CDC11 – Septin CDC11, Candida albicans

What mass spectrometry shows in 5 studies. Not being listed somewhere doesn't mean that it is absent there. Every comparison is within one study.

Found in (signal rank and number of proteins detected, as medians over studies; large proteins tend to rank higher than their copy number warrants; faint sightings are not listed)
- cultured cells: rank 860 of 3600 (3 studies, 830 to 1000)
- bone marrow-derived macrophages (Mus musculus with Candida albicans): rank 2000 of 9300 (1 study)

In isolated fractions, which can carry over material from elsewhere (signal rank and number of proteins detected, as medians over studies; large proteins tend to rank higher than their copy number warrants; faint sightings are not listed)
- cultured cells, mitochondria: rank 570 of 2000 (1 study)